**High-affinity potassium transport protein (TRK1) in Saccharomyces cerevisiae**

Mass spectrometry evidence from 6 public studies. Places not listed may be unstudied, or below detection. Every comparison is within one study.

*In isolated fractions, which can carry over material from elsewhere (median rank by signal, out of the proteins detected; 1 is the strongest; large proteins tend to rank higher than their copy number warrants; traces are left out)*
  cultured cells, ER membranes, Rtn1 immunoisolation; #350 of 2300 (1 study)
  cultured cells, ER membranes, Elo3 immunoisolation; #410 of 2100 (1 study)

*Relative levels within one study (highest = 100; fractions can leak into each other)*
  fractions of cultured cells: ER membranes, Rtn1 immunoisolation 100, carbonate-washed membranes 49, crude membranes 23, whole 14

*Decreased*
  chromatin fraction of alpha-factor G1-arrested Saccharomyces cerevisiae cells; Zeocin vs untreated, in wild-type cells: 1.6x (n=3)

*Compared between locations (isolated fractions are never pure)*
  Saccharomyces cerevisiae cells expressing Elo3 bait grown in SCD complete medium; Elo3-isolated ER membranes vs whole cell lysate: 12x higher (n=3)
  Saccharomyces cerevisiae cells expressing Rtn1 bait grown in SCD complete medium; Rtn1-isolated ER membranes vs whole cell lysate: 12x higher (n=3)

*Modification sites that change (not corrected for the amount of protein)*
  S307 phosphorylation (P12685): Saccharomyces cerevisiae cells grown in synthetic dextrose complete medium; rapamycin for 1 h vs untreated, in npr1 deletion cells: 2.2x higher (n=3)
  S307 phosphorylation (P12685): Saccharomyces cerevisiae wild-type cells grown in synthetic dextrose complete medium; nitrogen starvation vs exponential growth, wild type: 3.2x higher (n=6)
  S412 phosphorylation (P12685): Saccharomyces cerevisiae cells grown in synthetic dextrose complete medium; rapamycin for 1 h vs untreated, in npr1 deletion cells: 1.8x lower (n=3)
  S412 phosphorylation (P12685): Saccharomyces cerevisiae wild-type cells grown in synthetic dextrose complete medium; nitrogen starvation vs exponential growth, wild type: 2.9x lower (n=6)
  S414 phosphorylation (P12685): Saccharomyces cerevisiae cells grown in SD medium; heat shock vs exponential growth, both untreated: 2.4x lower (n=3)
  S414 phosphorylation (P12685): Saccharomyces cerevisiae BY4741 cells; starvation vs exponential growth: 3.9x lower (n=2)
  S449 phosphorylation (P12685): Saccharomyces cerevisiae wild-type cells grown in synthetic dextrose complete medium; nitrogen starvation vs exponential growth, wild type: 1.9x lower (n=6)
  T1194 phosphorylation (P12685): Saccharomyces cerevisiae wild-type cells grown in synthetic dextrose complete medium; nitrogen starvation vs exponential growth, wild type: 3.5x lower (n=6)
  T1196 phosphorylation (P12685): Saccharomyces cerevisiae wild-type cells grown in synthetic dextrose complete medium; nitrogen starvation vs exponential growth, wild type: 2.3x lower (n=6)
  T12 phosphorylation (P12685): Saccharomyces cerevisiae wild-type cells grown in synthetic dextrose complete medium; nitrogen starvation vs exponential growth, wild type: 2.2x lower (n=6)
  T155 phosphorylation (P12685): Saccharomyces cerevisiae wild-type cells grown in synthetic dextrose complete medium; nitrogen starvation vs exponential growth, wild type: 5.4x lower (n=6)
  T162 phosphorylation (P12685): Saccharomyces cerevisiae wild-type cells grown in synthetic dextrose complete medium; nitrogen starvation vs exponential growth, wild type: 3.8x lower (n=6)
  T165 phosphorylation (P12685): Saccharomyces cerevisiae wild-type cells grown in synthetic dextrose complete medium; nitrogen starvation vs exponential growth, wild type: 5.3x lower (n=6)
  T167 phosphorylation (P12685): Saccharomyces cerevisiae wild-type cells grown in synthetic dextrose complete medium; nitrogen starvation vs exponential growth, wild type: 3.7x lower (n=6)
  T491 phosphorylation (P12685): Saccharomyces cerevisiae wild-type cells grown in synthetic dextrose complete medium; nitrogen starvation vs exponential growth, wild type: 3.1x lower (n=6)
  T592 phosphorylation (P12685): Saccharomyces cerevisiae cells grown in SD medium; 8 days of starvation vs exponential growth, both untreated: 2.6x lower (n=3)
  T592 phosphorylation (P12685): Saccharomyces cerevisiae wild-type cells grown in synthetic dextrose complete medium; nitrogen starvation vs exponential growth, wild type: 1.9x lower (n=6)
  T746 phosphorylation (P12685): Saccharomyces cerevisiae wild-type cells grown in synthetic dextrose complete medium; nitrogen starvation vs exponential growth, wild type: 9.9x lower (n=6)